# KRT19 – Keratin, type I cytoskeletal 19 in Sus scrofa [A0A480J3V8]

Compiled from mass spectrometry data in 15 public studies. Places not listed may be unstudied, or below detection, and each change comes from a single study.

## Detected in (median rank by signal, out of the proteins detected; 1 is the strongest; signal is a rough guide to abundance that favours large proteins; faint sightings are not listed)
  bladder urothelium; no. 7 of 490 (1 study)
  anterior pituitary cells; no. 45 of 6400 (1 study)
  lung; no. 20 of 920 (1 study)
  lung; no. 110 of 4200 (2 studies, 34 to 180)
  lung lower lobe; no. 97 of 3200 (1 study)
  lung upper lobe; no. 93 of 2900 (1 study)
  pancreas; no. 310 of 6500 (2 studies, 180 to 440)
  airway leukocytes; no. 350 of 2400 (1 study)
  granulosa cells; no. 640 of 3700 (2 studies, 430 to 850)
  heart; no. 1200 of 2400 (1 study)
  skeletal muscle; no. 1900 of 3000 (1 study)

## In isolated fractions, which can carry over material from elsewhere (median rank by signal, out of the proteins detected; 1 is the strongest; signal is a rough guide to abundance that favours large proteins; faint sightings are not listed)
  gastric parietal cells, tubulovesicles; no. 300 of 2400 (1 study)
  kidney, cytosol; no. 310 of 1600 (1 study)
  gastric parietal cells, stimulation-associated vesicles; no. 440 of 2400 (1 study)

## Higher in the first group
  6 months vs 0 months old, large-body Lijiang pigs, in longissimus dorsi muscle of large-body Lijiang pigs: 1.7-fold (n=3)

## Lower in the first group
  mycotoxin diet plus antioxidants vs standard diet, in cytosolic fraction of kidney from weaned piglets: 1.7-fold (n=4)